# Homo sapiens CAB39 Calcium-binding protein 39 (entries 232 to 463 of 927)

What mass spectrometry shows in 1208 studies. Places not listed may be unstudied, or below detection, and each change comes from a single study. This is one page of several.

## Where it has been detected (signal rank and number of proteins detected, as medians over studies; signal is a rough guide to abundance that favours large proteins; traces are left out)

- IMR-90 cells: no. 1600 of 7500 (1 study)
- kidney endothelial cells: no. 1700 of 8500 (1 study)
- ovarian tumor: no. 1600 of 7300 (3 studies, 1500 to 2000)
- HSB-2 cells: no. 1000 of 3300 (1 study)
- muscle-tendon tissue: no. 1000 of 3000 (1 study)
- cardiac endothelial cells: no. 1700 of 8400 (1 study)
- SIG-M5 cells: no. 1400 of 5800 (1 study)
- cerebellar cortex: no. 700 of 1500 (1 study)
- HCCLM3 cells: no. 1400 of 5800 (1 study)
- olfactory bulb: no. 1000 of 3000 (2 studies, 930 to 1100)
- keratinocytes: no. 1200 of 4100 (6 studies, 530 to 2900)
- tumor pericytes: no. 1400 of 5600 (1 study)
- SW1710 cells: no. 920 of 2500 (1 study)
- HPNE cells: no. 1300 of 4900 (1 study)
- gastric cancer cell lines: no. 1600 of 7500 (1 study)
- colon goblet cells: no. 1500 of 6800 (1 study)
- CD34+ hematopoietic stem/progenitor cells: no. 1500 of 7000 (1 study)
- prefrontal cortex: no. 740 of 1600 (3 studies, 650 to 1800)
- T24 cells: no. 1400 of 5700 (3 studies, 1200 to 1400)
- THP-1 cells: no. 1300 of 4800 (16 studies, middle half 1200 to 1500)
- H460 cells: no. 1500 of 6500 (1 study)
- lung endothelial cells: no. 1700 of 8500 (1 study)
- chronic lymphocytic leukemia cells: no. 1100 of 3800 (3 studies, 1000 to 1700)
- melanoma: no. 1600 of 7300 (3 studies, 140 to 2000)
- Ramos cells: no. 1200 of 4500 (5 studies, 830 to 1400)
- bronchoalveolar lavage fluid: no. 1100 of 3300 (2 studies, 700 to 1400)
- renal proximal tubular epithelial cells: no. 1600 of 7500 (1 study)
- differentiated neural progenitor cells: no. 1400 of 5900 (1 study)
- SeAx cells: no. 1100 of 3500 (1 study)
- sperm: no. 1100 of 3600 (6 studies, 890 to 1800)
- WI-38 cells: no. 940 of 2500 (1 study)
- SUM159PT cells: no. 1400 of 5600 (5 studies, 830 to 2200)
- iPSC-derived midbrain dopaminergic neurons: no. 1600 of 6800 (2 studies, 1400 to 1700)
- pancreatic duct-like organoids: no. 1400 of 5200 (2 studies, 820 to 1900)
- parietal cortex: no. 1100 of 3700 (1 study)
- DU145 cells: no. 1500 of 6200 (2 studies, 1400 to 1600)
- OE19 cells: no. 1100 of 3200 (1 study)
- SW480 cells: no. 1600 of 7400 (6 studies, 1400 to 3600)
- LM3 cells: no. 1400 of 5300 (1 study)
- urothelial tumoroids: no. 1200 of 3800 (1 study)
- SCaBER cells: no. 1400 of 5400 (1 study)
- 451Lu cells: no. 1200 of 4000 (1 study)
- SQ20B cells: no. 1100 of 3200 (1 study)
- pheochromocytoma cells: no. 1200 of 3600 (1 study)
- drain fluid: no. 740 of 1500 (1 study)
- HGEK-16 gingival keratinocytes (Homo sapiens with Aggregatibacter actinomycetemcomitans): no. 1100 of 3300 (1 study)
- SW620 cells: no. 1600 of 6500 (5 studies, 1100 to 1800)
- Panc-1 cells: no. 1500 of 6200 (6 studies, 1200 to 2400)
- skull bone marrow: no. 1300 of 4300 (1 study)
- cortical organoids: no. 1300 of 4900 (4 studies, 650 to 1900)
- QH cells: no. 1100 of 3500 (1 study)
- HEL cells: no. 1400 of 5500 (1 study)
- colon: no. 1300 of 4400 (7 studies, 850 to 2000)
- aortic endothelial cells: no. 1500 of 6100 (2 studies, 1300 to 1800)
- A375R cells: no. 1500 of 5600 (1 study)
- RERF-LC-KJ cells: no. 1100 of 3300 (1 study)
- adipose tissue mast cells: no. 1100 of 3000 (1 study)
- HL-60 cells: no. 1300 of 4600 (6 studies, 900 to 1700)
- BT-549 cells: no. 1600 of 7000 (3 studies, 1200 to 2400)
- brain organoids (Homo sapiens with Oropouche virus): no. 1400 of 5200 (1 study)
- AC16 cells: no. 1600 of 6500 (2 studies, 1400 to 1800)
- embryonic stem cells: no. 1700 of 7200 (5 studies, 1400 to 2800)
- HPDE cells: no. 990 of 2500 (1 study)
- Ewing sarcoma xenograft tumors (Homo sapiens with Mus musculus): no. 1500 of 5600 (1 study)
- adrenal gland: no. 1600 of 6300 (3 studies, 1300 to 1600)
- A673 cells: no. 1500 of 5900 (2 studies, 1000 to 2000)
- SiHa cells (Homo sapiens with Human papillomavirus type 16): no. 1200 of 3900 (1 study)
- mesangial cells: no. 1600 of 6800 (1 study)
- carotid atherosclerotic plaque: no. 1100 of 3000 (2 studies, 730 to 1500)
- colon cancer cells: no. 1600 of 6100 (1 study)
- MDA-MB-468 cells: no. 1500 of 5600 (5 studies, 640 to 2600)
- entorhinal cortex: no. 1400 of 4800 (1 study)
- LNCaP cells: no. 1600 of 6300 (5 studies, 1200 to 2100)
- HMEC-1 cells: no. 1200 of 3300 (1 study)
- DLD-1 cells: no. 1400 of 4600 (7 studies, 1100 to 2300)
- Huh7 cells: no. 1700 of 7400 (9 studies, middle half 1500 to 2400)
- oocytes: no. 880 of 1900 (1 study)
- HCA2 fibroblasts: no. 890 of 2000 (1 study)
- podocytes: no. 1000 of 2700 (2 studies, 1000 to 1100)
- A431/CCKBR cells: no. 1200 of 3500 (1 study)
- 143B cells: no. 1400 of 4500 (1 study)
- HCC1937 cells: no. 1300 of 4100 (1 study)
- prostate cancer organoids: no. 1700 of 7100 (1 study)
- monocyte-derived dendritic cells: no. 940 of 2100 (1 study)
- JSQ-3 cells: no. 1200 of 3300 (1 study)
- endothelial colony forming cells: no. 1900 of 8300 (1 study)
- CD3+ T cells: no. 1100 of 3100 (1 study)
- meibomian gland carcinoma cells: no. 1300 of 3800 (1 study)
- Ewing sarcoma cells: no. 1800 of 7300 (1 study)
- urothelial cells (Homo sapiens with BK polyomavirus): no. 1800 of 7500 (1 study)
- OPM-2 cells: no. 1900 of 8100 (1 study)
- NB1 cells: no. 1900 of 8300 (2 studies, 1500 to 2200)
- HBEC3-KT cells: no. 1400 of 4600 (1 study)
- 293T cells: no. 1500 of 5400 (2 studies, 1400 to 1700)
- KM12SM cells: no. 1700 of 6700 (1 study)
- jejunal enteroids: no. 1700 of 6700 (1 study)
- Flp-In 293 cells: no. 1800 of 7700 (1 study)
- Huh7 cells (Homo sapiens with SARS coronavirus): no. 1700 of 6500 (1 study)
- PSN1 cells: no. 2000 of 8900 (1 study)
- SaOS-2 cells: no. 1500 of 5400 (2 studies, 1200 to 1900)
- MKL-1 cells (Homo sapiens with Merkel cell polyomavirus): no. 1300 of 3900 (1 study)
- dermal lymphatic endothelial cells: no. 1400 of 4600 (1 study)
- lung: no. 1500 of 5300 (6 studies, 1100 to 2000)
- PL45 cells: no. 1000 of 2500 (1 study)
- TIG-3 cells: no. 1700 of 6700 (1 study)
- urothelial cells: no. 1800 of 7500 (1 study)
- HFFF2 cells (Homo sapiens with Human betaherpesvirus 5): no. 1700 of 6800 (1 study)
- T47D cells: no. 1600 of 5600 (5 studies, 1200 to 2400)
- ML-2 cells: no. 1600 of 5800 (1 study)
- mural thrombus: no. 880 of 1700 (1 study)
- HK-2 cells (Homo sapiens with Severe acute respiratory syndrome coronavirus 2): no. 1400 of 4300 (1 study)
- HCT116 cells: no. 1600 of 5700 (29 studies, middle half 1100 to 2400)
- BxPC-3 cells: no. 1200 of 3300 (3 studies, 1100 to 1200)
- peripheral blood leukocytes: no. 1300 of 4100 (1 study)
- iPSC-derived cardiomyocyte differentiation culture: no. 1400 of 4400 (1 study)
- cerebral organoids: no. 1600 of 5700 (8 studies, middle half 1300 to 2100)
- tonsil: no. 1300 of 3600 (2 studies, 750 to 1800)
- conventional CD4+ T cells: no. 1200 of 3000 (1 study)
- MO3.13 cells: no. 1200 of 3200 (1 study)
- MM.1S cells: no. 1600 of 5400 (7 studies, 1200 to 3700)
- regulatory T cells: no. 1200 of 3100 (1 study)
- amniotic fluid cells: no. 900 of 1800 (3 studies, 490 to 1500)
- MDA-MB-231 cells: no. 1500 of 4800 (32 studies, middle half 1300 to 1700)
- MEL202 R625G-DEG cells: no. 1900 of 7900 (1 study)
- iPSC-derived endothelial cells: no. 1800 of 6700 (1 study)
- bone marrow leukemic blasts: no. 1000 of 2200 (1 study)
- occipital artery: no. 1400 of 4200 (1 study)
- macrophages: no. 1300 of 3600 (2 studies, 1200 to 1400)
- GSC456 glioblastoma stem cells: no. 1800 of 7000 (1 study)
- skin mast cells: no. 1200 of 2900 (1 study)
- pancreas: no. 1500 of 4500 (5 studies, 1400 to 3100)
- Calu-3 cells: no. 1900 of 7400 (2 studies, 1200 to 2500)
- left atrium: no. 1600 of 5300 (1 study)
- myotubes: no. 1500 of 4800 (1 study)
- SU.86.86 cells: no. 1900 of 7900 (1 study)
- HFF-1 cells: no. 1500 of 4700 (4 studies, 1300 to 1700)
- lung microvascular endothelial cells: no. 1500 of 4600 (1 study)
- Flp-In T-REx 293 cells: no. 2000 of 8300 (1 study)
- A549 cells (Homo sapiens with Influenza A virus): no. 1800 of 7100 (4 studies, 1700 to 2600)
- lentoid bodies: no. 2000 of 8700 (1 study)
- Hep3B2.1-7 cells: no. 1800 of 6600 (1 study)
- ovarian clear cell carcinoma cells: no. 1700 of 6100 (1 study)
- trophoblast stem cells: no. 1400 of 4400 (1 study)
- peripheral blood leukemia cells: no. 1700 of 5600 (3 studies, 1400 to 2200)
- pancreatic stroma: no. 1600 of 5300 (1 study)
- umbilical vein endothelial cells: no. 1700 of 5900 (3 studies, 1500 to 1800)
- subcutaneous adipose tissue: no. 1400 of 3900 (3 studies, 1300 to 2800)
- coronary artery smooth muscle cells: no. 1400 of 4000 (1 study)
- fibroblasts: no. 1800 of 6800 (5 studies, 1100 to 2900)
- monocyte-derived mature dendritic cells: no. 1400 of 3900 (1 study)
- stem cell-derived cerebral organoids: no. 1700 of 5600 (1 study)
- HEK293T cells: no. 1700 of 5600 (38 studies, middle half 1300 to 2200)
- OCI-AML3 cells: no. 1500 of 4300 (3 studies, 1300 to 1700)
- amnion: no. 1000 of 2100 (1 study)
- HFFF-TERT fibroblasts (Homo sapiens with Vaccinia virus): no. 1900 of 6900 (2 studies, 1300 to 2400)
- KG-1 cells: no. 1700 of 6000 (1 study)
- Hs 766T cells: no. 1200 of 2700 (1 study)
- KGN cells: no. 1400 of 4100 (3 studies, 680 to 1400)
- colon organoids: no. 1300 of 3300 (3 studies, 540 to 2100)
- low-grade serous ovarian carcinoma cell lines: no. 1700 of 5500 (1 study)
- retinal pigment epithelium: no. 1900 of 7100 (1 study)
- endothelial cells: no. 1500 of 4300 (1 study)
- prostate: no. 1100 of 2500 (3 studies, 900 to 2200)
- midbrain organoids: no. 1500 of 4400 (2 studies, 1200 to 1800)
- cultured cancer cells: no. 2100 of 8300 (1 study)
- LX-2 cells: no. 1900 of 7300 (2 studies, 1300 to 2500)
- neural stem cells: no. 2100 of 8400 (2 studies, 1900 to 2300)
- pancreatic stellate cells: no. 1500 of 4200 (1 study)
- urine: no. 1100 of 2200 (5 studies, 730 to 1800)
- imBMEP-A cells: no. 1400 of 3500 (1 study)
- ARPE-19 cells: no. 1900 of 6600 (2 studies, 1800 to 1900)
- mature monocyte-derived dendritic cells: no. 1400 of 3800 (1 study)
- induced pluripotent stem cells: no. 2000 of 7700 (14 studies, middle half 1600 to 2300)
- HFFF-TERT fibroblasts: no. 1900 of 6900 (2 studies, 1300 to 2500)
- skin: no. 1400 of 3600 (8 studies, middle half 1200 to 1600)
- A2780 cells: no. 2000 of 7300 (3 studies, 1800 to 3100)
- perirhinal cortex: no. 1600 of 4900 (1 study)
- A549 cells: no. 1900 of 6700 (22 studies, middle half 1600 to 2300)
- Ishikawa cells: no. 1700 of 5400 (2 studies, 1400 to 2000)
- colorectal tumor: no. 1700 of 5100 (4 studies, 1300 to 2900)
- monocyte-derived mature dendritic cells (Homo sapiens with Human alphaherpesvirus 2): no. 1400 of 3900 (1 study)
- naive B cells: no. 1300 of 3300 (2 studies, 1100 to 1600)
- LPS141 cells: no. 1900 of 6600 (1 study)
- monocyte-derived mature dendritic cells (Homo sapiens with Human alphaherpesvirus 1): no. 1500 of 3900 (1 study)
- MFM223 and MDA-MB-231 cells: no. 1900 of 6900 (1 study)
- GP2d cells: no. 1800 of 6200 (1 study)
- PeTa cells: no. 1400 of 3700 (1 study)
- esophageal epithelium: no. 1200 of 2500 (1 study)
- astrocytes (Homo sapiens with Severe acute respiratory syndrome coronavirus 2): no. 1800 of 5600 (1 study)
- Burkitt lymphoma tumor: no. 1600 of 4900 (1 study)
- TT cells: no. 2100 of 8100 (1 study)
- circulating osteoprogenitor cells: no. 1300 of 2900 (1 study)
- HEK293 Flp-In cells: no. 2200 of 8400 (1 study)
- OCI-AML2 cells: no. 1700 of 5200 (2 studies, 1600 to 1800)
- cortical plate: no. 1200 of 2600 (1 study)
- MCF-7 cells: no. 1700 of 5400 (23 studies, middle half 1300 to 2600)
- cancer cell lines: no. 2000 of 6900 (2 studies, 940 to 3000)
- NCI-H23 cells: no. 1800 of 5400 (2 studies, 1100 to 2400)
- HAP1 cells: no. 2000 of 7100 (10 studies, middle half 1800 to 2300)
- glioblastoma cells: no. 2000 of 6800 (4 studies, 1600 to 2800)
- hTERT RPE-1 cells: no. 2000 of 7100 (3 studies, 1600 to 2200)
- femoral artery: no. 1400 of 3600 (1 study)
- exocrine pancreas parenchyma: no. 1200 of 2500 (1 study)
- visceral adipose tissue: no. 1200 of 2400 (2 studies, 1000 to 1300)
- umbilical cord blood: no. 1100 of 2200 (1 study)
- synovial membrane: no. 2000 of 7000 (1 study)
- H1299 cells: no. 2100 of 7300 (3 studies, 1000 to 2200)
- medulloblastoma tumor: no. 2200 of 8300 (1 study)
- LOUCY cells: no. 1500 of 3600 (1 study)
- A549-hACE2 cells: no. 2000 of 6700 (1 study)
- duodenum: no. 880 of 1300 (2 studies, 820 to 940)
- LUHMES cells: no. 1700 of 4700 (2 studies, 1500 to 1800)
- HFF-1 cells (Homo sapiens with Human betaherpesvirus 5): no. 1700 of 5100 (1 study)
- mitral valve: no. 1300 of 3000 (1 study)
- cardiac fibroblasts: no. 1500 of 3900 (1 study)
- epidermal keratinocytes: no. 1400 of 3400 (2 studies, 740 to 2100)
- retina: no. 1600 of 4100 (2 studies, 980 to 2100)
- bone marrow plasma cells: no. 1700 of 4900 (2 studies, 1500 to 1900)
- lung alveoli: no. 1000 of 1700 (1 study)
- iPSC-derived cortical neurons: no. 1800 of 5500 (2 studies, 1500 to 2100)
- MUTZ-3 cells: no. 1600 of 4200 (1 study)
- HFF-1 cells (Homo sapiens with Monkeypox virus): no. 1400 of 3000 (1 study)
- A549-hACE2 cells (Homo sapiens with Severe acute respiratory syndrome coronavirus 2): no. 2000 of 6700 (1 study)
- thrombus: no. 1000 of 1800 (2 studies, 750 to 1300)
- NCI-H929 cells: no. 2300 of 8500 (1 study)
- DAOY cells: no. 1900 of 5900 (2 studies, 1800 to 2000)
- mesenchymal stem cells: no. 2000 of 6300 (3 studies, 1400 to 2100)
- C1R cells: no. 1200 of 2200 (1 study)
- kidney cortex: no. 1700 of 4600 (2 studies, 1600 to 1800)
- liver sinusoidal endothelial cells: no. 2100 of 6800 (1 study)
- lung tumor: no. 1900 of 5700 (4 studies, 1600 to 2300)
- osteosarcoma cells: no. 2100 of 7100 (1 study)